**glycine dehydrogenase (gcvP) in Rhodobacter capsulatus [[gene=gcvP]]**

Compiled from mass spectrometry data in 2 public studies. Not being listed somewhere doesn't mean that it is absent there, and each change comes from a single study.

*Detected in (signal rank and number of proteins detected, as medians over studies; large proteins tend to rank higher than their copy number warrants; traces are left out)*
- cultured cells  #250 of 1300 (2 studies, 240 to 260)

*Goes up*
- nifA1 nifA2 double deletion vs wild type, no molybdate — Rhodobacter capsulatus cells grown phototrophically in RCV minimal medium with serine — 1.8x (n=3)
- nifA1 nifA2 double deletion vs wild type, with 10 µM molybdate — Rhodobacter capsulatus cells grown phototrophically in RCV minimal medium with serine — 1.9x (n=3)